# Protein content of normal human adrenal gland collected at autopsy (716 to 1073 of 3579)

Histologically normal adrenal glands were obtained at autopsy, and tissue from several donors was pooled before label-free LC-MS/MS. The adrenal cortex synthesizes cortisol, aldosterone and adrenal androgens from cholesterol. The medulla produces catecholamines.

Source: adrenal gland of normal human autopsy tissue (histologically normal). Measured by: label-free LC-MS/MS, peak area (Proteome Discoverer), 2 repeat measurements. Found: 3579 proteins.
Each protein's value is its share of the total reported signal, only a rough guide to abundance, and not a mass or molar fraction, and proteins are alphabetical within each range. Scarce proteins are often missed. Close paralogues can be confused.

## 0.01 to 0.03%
ABHD10 – Palmitoyl-protein thioesterase ABHD10, mitochondrial
ACAA1 – 3-ketoacyl-CoA thiolase, peroxisomal
ACSL1 – Long-chain-fatty-acid--CoA ligase 1
ACTR1A – Alpha-centractin
ACTR1B – Beta-centractin
ACTR2 – Actin-related protein 2
AGK – Acylglycerol kinase, mitochondrial
AHCY – Adenosylhomocysteinase
AHSG – Alpha-2-HS-glycoprotein
AIMP1 – Aminoacyl tRNA synthase complex-interacting multifunctional protein 1
AK1 – Adenylate kinase isoenzyme 1
AK2 – Adenylate kinase 2, mitochondrial
ALDH4A1 – Delta-1-pyrroline-5-carboxylate dehydrogenase, mitochondrial
ANK1 – Ankyrin-1
ANP32A – Acidic leucine-rich nuclear phosphoprotein 32 family member A
ANP32B – Acidic leucine-rich nuclear phosphoprotein 32 family member B
AP1B1 – AP-1 complex subunit beta-1
AP2B1 – AP-2 complex subunit beta
AP2S1 – AP-2 complex subunit sigma
APRT – Adenine phosphoribosyltransferase
ARCN1 – Coatomer subunit delta
ARHGAP1 – Rho GTPase-activating protein 1
ARHGDIA – Rho GDP-dissociation inhibitor 1
ATP1B1 – Sodium/potassium-transporting ATPase subunit beta-1
ATP1B3 – Sodium/potassium-transporting ATPase subunit beta-3
ATP2A3 – Sarcoplasmic/endoplasmic reticulum calcium ATPase 3
ATP4A – Potassium-transporting ATPase alpha chain 1
ATP5F1E – ATP synthase F(1) complex subunit epsilon, mitochondrial
ATP5MF – ATP synthase F(0) complex subunit f, mitochondrial
ATP6V1H – V-type proton ATPase subunit H
BCAT2 – Branched-chain-amino-acid aminotransferase, mitochondrial
C1QC – Complement C1q subcomponent subunit C
C9 – Complement component C9
CALD1 – Caldesmon
CALU – Calumenin
CAND1 – Cullin-associated NEDD8-dissociated protein 1
CAPN2 – Calpain-2 catalytic subunit
CAPNS2 – Calpain small subunit 2
CAV3 – Caveolin-3
CAVIN2 – Caveolae-associated protein 2
CD163 – Scavenger receptor cysteine-rich type 1 protein M130
CD36 – Platelet glycoprotein 4
CHCHD2 – Coiled-coil-helix-coiled-coil-helix domain-containing protein 2
CLIC1 – Chloride intracellular channel protein 1
CMAS – N-acylneuraminate cytidylyltransferase
CNPY2 – Protein canopy homolog 2
COA3 – Cytochrome c oxidase assembly factor 3 homolog, mitochondrial
COASY – Bifunctional coenzyme A synthase
COL15A1 – Collagen alpha-1(XV) chain
COPB2 – Coatomer subunit beta'
COPG1 – Coatomer subunit gamma-1
COTL1 – Coactosin-like protein
COX6C – Cytochrome c oxidase subunit 6C
COX7C – Cytochrome c oxidase subunit 7C, mitochondrial
CPNE2 – Copine-2
CPNE3 – Copine-3
CPNE4 – Copine-4
CPNE5 – Copine-5
CPNE6 – Copine-6
CPNE7 – Copine-7
CPNE8 – Copine-8
CPNE9 – Copine-9
CROCC – Rootletin
CTSA – Lysosomal protective protein
CUTA – Protein CutA
DAD1 – Dolichyl-diphosphooligosaccharide--protein glycosyltransferase subunit DAD1
DARS1 – Aspartate--tRNA ligase, cytoplasmic
DBT – Lipoamide acyltransferase component of branched-chain alpha-keto acid dehydrogenase complex, mitochondrial
DDB1 – DNA damage-binding protein 1
DDX17 – Probable ATP-dependent RNA helicase DDX17
DDX3X – ATP-dependent RNA helicase DDX3X
DDX5 – Probable ATP-dependent RNA helicase DDX5
DENND2B – DENN domain-containing protein 2B
DHX9 – ATP-dependent RNA helicase A
ECHS1 – Enoyl-CoA hydratase, mitochondrial
EIF4A3 – Eukaryotic initiation factor 4A-III
EIF5A – Eukaryotic translation initiation factor 5A-1
ELOB – Elongin-B
EML2 – Echinoderm microtubule-associated protein-like 2
EPHX2 – Bifunctional epoxide hydrolase 2
EPRS1 – Bifunctional glutamate/proline--tRNA ligase
ERLIN1 – Erlin-1
ERLIN2 – Erlin-2
ESYT1 – Extended synaptotagmin-1
ETF1 – Eukaryotic peptide chain release factor subunit 1
GAA – Lysosomal alpha-glucosidase
GATD3B – Glutamine amidotransferase-like class 1 domain-containing protein 3B, mitochondrial
GBE1 – 1,4-alpha-glucan-branching enzyme
GPX3 – Glutathione peroxidase 3
GPX4 – Phospholipid hydroperoxide glutathione peroxidase GPX4
GRPEL1 – GrpE protein homolog 1, mitochondrial
GSTM3 – Glutathione S-transferase Mu 3
HAGH – Hydroxyacylglutathione hydrolase, mitochondrial
HDHD3 – Haloacid dehalogenase-like hydrolase domain-containing protein 3
HEBP2 – Heme-binding protein 2
HEXB – Beta-hexosaminidase subunit beta
HLA-A – HLA class I histocompatibility antigen, A alpha chain
HLA-C – HLA class I histocompatibility antigen, C alpha chain
HMGCL – Hydroxymethylglutaryl-CoA lyase, mitochondrial
HNRNPDL – Heterogeneous nuclear ribonucleoprotein D-like
HNRNPF – Heterogeneous nuclear ribonucleoprotein F
HNRNPH3 – Heterogeneous nuclear ribonucleoprotein H3
HP1BP3 – Heterochromatin protein 1-binding protein 3
HRG – Histidine-rich glycoprotein
HSPA12A – Heat shock 70 kDa protein 12A
IDH3A – Isocitrate dehydrogenase [NAD] subunit alpha, mitochondrial
IGKV2-28 – Immunoglobulin kappa variable 2-28
ILF3 – Interleukin enhancer-binding factor 3
ITGA1 – Integrin alpha-1
ITIH4 – Inter-alpha-trypsin inhibitor heavy chain H4
IVD – Isovaleryl-CoA dehydrogenase, mitochondrial
KIT – Mast/stem cell growth factor receptor Kit
KNG1 – Kininogen-1
KTN1 – Kinectin
LAMB2 – Laminin subunit beta-2
LAMP1 – Lysosome-associated membrane glycoprotein 1
LAMTOR1 – Ragulator complex protein LAMTOR1
LAMTOR5 – Ragulator complex protein LAMTOR5
LANCL1 – Glutathione S-transferase LANCL1
LCP1 – Plastin-2
LETM1 – Mitochondrial proton/calcium exchanger protein
LGALS3BP – Galectin-3-binding protein
LMAN1 – Protein ERGIC-53
LMAN2 – Vesicular integral-membrane protein VIP36
LRPPRC – Leucine-rich PPR motif-containing protein, mitochondrial
LSS – Lanosterol synthase
MAPK1 – Mitogen-activated protein kinase 1
MAPK3 – Mitogen-activated protein kinase 3
MBOAT7 – Membrane-bound acylglycerophosphatidylinositol O-acyltransferase MBOAT7
MCCC2 – Methylcrotonoyl-CoA carboxylase beta chain, mitochondrial
MFAP5 – Microfibrillar-associated protein 5
MTPN – Myotrophin
NACA – Nascent polypeptide-associated complex subunit alpha, muscle-specific form
NAMPT – Nicotinamide phosphoribosyltransferase
NAPB – Beta-soluble NSF attachment protein
NAXD – ATP-dependent (S)-NAD(P)H-hydrate dehydratase
NDRG2 – Protein NDRG2
NDUFA12 – NADH dehydrogenase [ubiquinone] 1 alpha subcomplex subunit 12
NDUFA5 – NADH dehydrogenase [ubiquinone] 1 alpha subcomplex subunit 5
NDUFB4 – NADH dehydrogenase [ubiquinone] 1 beta subcomplex subunit 4
NDUFS2 – NADH dehydrogenase [ubiquinone] iron-sulfur protein 2, mitochondrial
NDUFV1 – NADH dehydrogenase [ubiquinone] flavoprotein 1, mitochondrial
NDUFV2 – NADH dehydrogenase [ubiquinone] flavoprotein 2, mitochondrial
NEDD8 – Ubiquitin-like protein NEDD8
NID1 – Nidogen-1
NLRP1 – NACHT, LRR and PYD domains-containing protein 1
NME3 – Nucleoside diphosphate kinase 3
NPEPPS – Puromycin-sensitive aminopeptidase
NSF – Vesicle-fusing ATPase
OTUB1 – Ubiquitin thioesterase OTUB1
PABPC1L2A – Polyadenylate-binding protein 1-like 2
PABPC4 – Polyadenylate-binding protein 4
PAFAH1B2 – Platelet-activating factor acetylhydrolase IB subunit alpha2
PDCD6IP – Programmed cell death 6-interacting protein
PDGFRA – Platelet-derived growth factor receptor alpha
PDHB – Pyruvate dehydrogenase E1 component subunit beta, mitochondrial
PDIA4 – Protein disulfide-isomerase A4
PGD – 6-phosphogluconate dehydrogenase, decarboxylating
PGLS – 6-phosphogluconolactonase
PGM5 – Phosphoglucomutase-like protein 5
PLIN1 – Perilipin-1
PLIN2 – Perilipin-2
PRKAR2A – cAMP-dependent protein kinase type II-alpha regulatory subunit
PSMA2 – Proteasome subunit alpha type-2
PSMB2 – Proteasome subunit beta type-2
PSMB3 – Proteasome subunit beta type-3
PSMB6 – Proteasome subunit beta type-6
PSMD14 – 26S proteasome non-ATPase regulatory subunit 14
PSMD2 – 26S proteasome non-ATPase regulatory subunit 2
PTGES2 – Prostaglandin E synthase 2
PTGR1 – Prostaglandin reductase 1
PURA – Transcriptional activator protein Pur-alpha
RAD23B – UV excision repair protein RAD23 homolog B
RALYL – RNA-binding Raly-like protein
RBMX – RNA-binding motif protein, X chromosome
RBMXL1 – RNA binding motif protein, X-linked-like-1
RCN1 – Reticulocalbin-1
REEP6 – Receptor expression-enhancing protein 6
RGN – Regucalcin
RHOG – Rho-related GTP-binding protein RhoG
RNPEP – Aminopeptidase B
RPL17 – Large ribosomal subunit protein uL22
RPL18A – Large ribosomal subunit protein eL20
RPL29 – Large ribosomal subunit protein eL29
RPL30 – Large ribosomal subunit protein eL30
RPL35 – Large ribosomal subunit protein uL29
RPL9 – Large ribosomal subunit protein uL6
RPS11 – Small ribosomal subunit protein uS17
RPS14 – Small ribosomal subunit protein uS11
RPS15A – Small ribosomal subunit protein uS8
RPS16 – Small ribosomal subunit protein uS9
RPS18 – Small ribosomal subunit protein uS13
RPS19 – Small ribosomal subunit protein eS19
RPS20 – Small ribosomal subunit protein uS10
RPS4X – Small ribosomal subunit protein eS4, X isoform
RRBP1 – Ribosome-binding protein 1
RUVBL1 – RuvB-like 1
S100A4 – Protein S100-A4
SAMHD1 – Deoxynucleoside triphosphate triphosphohydrolase SAMHD1
SAMM50 – Sorting and assembly machinery component 50 homolog
SCARB2 – Lysosome membrane protein 2
SCG2 – Secretogranin-2
SEPTIN11 – Septin-11
SEPTIN6 – Septin-6
SERPIND1 – Heparin cofactor 2
SF3B3 – Splicing factor 3B subunit 3
SFXN1 – Sideroflexin-1
SH3BGRL – Adapter SH3BGRL
SNCG – Gamma-synuclein
SND1 – Staphylococcal nuclease domain-containing protein 1
SNRPD1 – Small nuclear ribonucleoprotein Sm D1
SNU13 – NHP2-like protein 1
SORBS3 – Vinexin
SRP9 – Signal recognition particle 9 kDa protein
SRSF7 – Serine/arginine-rich splicing factor 7
SUCLA2 – Succinate--CoA ligase [ADP-forming] subunit beta, mitochondrial
SUCLG2 – Succinate--CoA ligase [GDP-forming] subunit beta, mitochondrial
SUMF2 – Inactive C-alpha-formylglycine-generating enzyme 2
TMED7 – Transmembrane emp24 domain-containing protein 7
TMEM33 – Transmembrane protein 33
TMEM43 – Transmembrane protein 43
TMSB4X – Thymosin beta-4
TNXB – Tenascin-X
TUBB8 – Tubulin beta-8 chain
TXN – Thioredoxin
TXNDC17 – Thioredoxin domain-containing protein 17
UBE2L3 – Ubiquitin-conjugating enzyme E2 L3
UBE2L5 – Ubiquitin-conjugating enzyme E2 L5
UBE2V1 – Ubiquitin-conjugating enzyme E2 variant 1
UBE2V2 – Ubiquitin-conjugating enzyme E2 variant 2
UGGT1 – UDP-glucose:glycoprotein glucosyltransferase 1
UQCRB – Cytochrome b-c1 complex subunit 7
UQCRFS1P1 – Putative cytochrome b-c1 complex subunit Rieske-like protein 1
VPS35 – Vacuolar protein sorting-associated protein 35

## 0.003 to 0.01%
ABCC3 – ATP-binding cassette sub-family C member 3
ABHD14B – Putative protein-lysine deacylase ABHD14B
ACADS – Short-chain specific acyl-CoA dehydrogenase, mitochondrial
ADD1 – Alpha-adducin
AIMP2 – Aminoacyl tRNA synthase complex-interacting multifunctional protein 2
ALDH1L1 – Cytosolic 10-formyltetrahydrofolate dehydrogenase
AP2M1 – AP-2 complex subunit mu
AQP1 – Aquaporin-1
ARPC1B – Actin-related protein 2/3 complex subunit 1B
ARPC2 – Actin-related protein 2/3 complex subunit 2
ATIC – Bifunctional purine biosynthesis protein ATIC
ATL3 – Atlastin-3
ATP2B4 – Plasma membrane calcium-transporting ATPase 4
ATP6V1B2 – V-type proton ATPase subunit B, brain isoform
BTF3 – Transcription factor BTF3
C1QA – Complement C1q subcomponent subunit A
C4BPA – C4b-binding protein alpha chain
C7 – Complement component C7
CALB1 – Calbindin
CHCHD3 – MICOS complex subunit MIC19
CISD2 – CDGSH iron-sulfur domain-containing protein 2
CLGN – Calmegin
CNN3 – Calponin-3
COL4A3 – Collagen alpha-3(IV) chain
COPZ1 – Coatomer subunit zeta-1
CORO7 – Coronin-7
CREG1 – Protein CREG1
CTNNA1 – Catenin alpha-1
DDX39B – Spliceosome RNA helicase DDX39B
DNM2 – Dynamin-2
DYNLT3 – Dynein light chain Tctex-type 3
EIF6 – Eukaryotic translation initiation factor 6
EMILIN1 – EMILIN-1
EPB41L2 – Band 4.1-like protein 2
FAM162A – Protein FAM162A
FBLL1 – RNA 2'-O-methyltransferase FBLL1
FBP1 – Fructose-1,6-bisphosphatase 1
FLOT2 – Flotillin-2
G6PD – Glucose-6-phosphate 1-dehydrogenase
GART – Trifunctional purine biosynthetic protein adenosine-3
GLO1 – Lactoylglutathione lyase
GOT1 – Aspartate aminotransferase, cytoplasmic
GPX1 – Glutathione peroxidase 1
HINT2 – Adenosine 5'-monophosphoramidase HINT2
HPCA – Neuron-specific calcium-binding protein hippocalcin
HSPH1 – Heat shock protein 105 kDa
HYOU1 – Hypoxia up-regulated protein 1
IDH3G – Isocitrate dehydrogenase [NAD] subunit gamma, mitochondrial
LDAH – Lipid droplet-associated hydrolase
MARS1 – Methionine--tRNA ligase, cytoplasmic
MT1G – Metallothionein-1G
MTHFD1 – C-1-tetrahydrofolate synthase, cytoplasmic
MTX2 – Metaxin-2
MYLK – Myosin light chain kinase, smooth muscle
NAP1L4 – Nucleosome assembly protein 1-like 4
NCALD – Neurocalcin-delta
NCAM1 – Neural cell adhesion molecule 1
NCEH1 – Neutral cholesterol ester hydrolase 1
NCLN – BOS complex subunit NCLN
NDUFB10 – NADH dehydrogenase [ubiquinone] 1 beta subcomplex subunit 10
NDUFB11 – NADH dehydrogenase [ubiquinone] 1 beta subcomplex subunit 11, mitochondrial
NDUFS5 – NADH dehydrogenase [ubiquinone] iron-sulfur protein 5
NDUFS8 – NADH dehydrogenase [ubiquinone] iron-sulfur protein 8, mitochondrial
NIBAN2 – Protein Niban 2
NID2 – Nidogen-2
NOMO1 – BOS complex subunit NOMO1
NOMO2 – BOS complex subunit NOMO2
NONO – Non-POU domain-containing octamer-binding protein
OLA1 – Obg-like ATPase 1
ORM2 – Alpha-1-acid glycoprotein 2
PA2G4 – Proliferation-associated protein 2G4
PACSIN2 – Protein kinase C and casein kinase substrate in neurons protein 2
PDCD6 – Programmed cell death protein 6
PDXK – Pyridoxal kinase
PFDN2 – Prefoldin subunit 2
PFKL – ATP-dependent 6-phosphofructokinase, liver type
PFKM – ATP-dependent 6-phosphofructokinase, muscle type
PGRMC2 – Membrane-associated progesterone receptor component 2
PLP2 – Proteolipid protein 2
PLS3 – Plastin-3
PPIE – Peptidyl-prolyl cis-trans isomerase E
PPP1R14A – Protein phosphatase 1 regulatory subunit 14A
PPP2CA – Serine/threonine-protein phosphatase 2A catalytic subunit alpha isoform
PRKAR2B – cAMP-dependent protein kinase type II-beta regulatory subunit
PRPS2 – Ribose-phosphate pyrophosphokinase 2
PSAT1 – Phosphoserine aminotransferase
PSG1 – Pregnancy-specific beta-1-glycoprotein 1
PSMA5 – Proteasome subunit alpha type-5
PSMC3 – 26S proteasome regulatory subunit 6A
PSMC5 – 26S proteasome regulatory subunit 8
PSMC6 – 26S proteasome regulatory subunit 10B
PSMD11 – 26S proteasome non-ATPase regulatory subunit 11
RPL36 – Large ribosomal subunit protein eL36
RPL8 – Large ribosomal subunit protein uL2
RPS23 – Small ribosomal subunit protein uS12
RTCB – RNA-splicing ligase RtcB homolog
SCFD1 – Sec1 family domain-containing protein 1
SCO1 – Protein SCO1 homolog, mitochondrial
SERPINA3 – Alpha-1-antichymotrypsin
SLC2A1 – Solute carrier family 2, facilitated glucose transporter member 1
SLC44A2 – Choline transporter-like protein 2
SNX5 – Sorting nexin-5
SPCS3 – Signal peptidase complex subunit 3
SPTA1 – Spectrin alpha chain, erythrocytic 1
SQOR – Sulfide:quinone oxidoreductase, mitochondrial
SRSF5 – Serine/arginine-rich splicing factor 5
STAR – Steroidogenic acute regulatory protein, mitochondrial
STOM – Stomatin
STT3A – Dolichyl-diphosphooligosaccharide--protein glycosyltransferase subunit STT3A
STX7 – Syntaxin-7
TBCA – Tubulin-specific chaperone A
TMED10 – Transmembrane emp24 domain-containing protein 10
TMX1 – Thioredoxin-related transmembrane protein 1
TPD52L2 – Tumor protein D54
TRIM28 – Transcription intermediary factor 1-beta
TRIM4 – E3 ubiquitin-protein ligase TRIM4
TUBAL3 – Tubulin alpha chain-like 3
TUBB1 – Tubulin beta-1 chain
TXNL1 – Thioredoxin-like protein 1
UFM1 – Ubiquitin-fold modifier 1
VAPB – Vesicle-associated membrane protein-associated protein B/C
VASN – Vasorin
WARS1 – Tryptophan--tRNA ligase, cytoplasmic
YARS1 – Tyrosine--tRNA ligase, cytoplasmic